== TG 18:1_18:1_24:4 ==

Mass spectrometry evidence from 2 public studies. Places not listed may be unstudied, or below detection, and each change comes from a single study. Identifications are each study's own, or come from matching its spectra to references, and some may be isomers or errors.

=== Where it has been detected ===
- liver (Mus musculus) | 2 studies
- blood plasma (Mus musculus) | 1 study
- brain (Mus musculus) | 1 study

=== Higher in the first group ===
- liver of female fat-1 transgenic mice fed a high-fat diet; ethanol binge (5 g/kg, 9 h) vs saline, fat-1 mice on a high-fat diet: 1.6x (n=7)